Neurospora crassa cfp, Pyruvate decarboxylase

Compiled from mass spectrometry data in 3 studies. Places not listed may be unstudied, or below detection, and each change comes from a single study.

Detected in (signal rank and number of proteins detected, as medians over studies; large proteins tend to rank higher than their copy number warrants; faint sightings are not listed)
* cultured cells: rank 66 of 3200 (2 studies, 11 to 120)
* conidia: rank 110 of 3600 (1 study)
* mycelium: rank 460 of 3600 (1 study)